**Paracoccidioides brasiliensis PADG_01896 (Phosphoglycerate kinase)**

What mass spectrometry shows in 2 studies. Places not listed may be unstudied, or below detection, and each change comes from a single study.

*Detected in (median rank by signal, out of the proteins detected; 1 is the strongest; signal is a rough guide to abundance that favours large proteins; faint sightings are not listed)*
yeast cells [no. 9 of 1200 (1 study)]
cultured cells [no. 16 of 1800 (1 study)]

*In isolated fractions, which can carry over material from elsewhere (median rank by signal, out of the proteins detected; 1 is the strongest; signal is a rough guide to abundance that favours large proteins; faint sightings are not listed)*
cultured cells, extracellular vesicles [no. 82 of 660 (1 study)]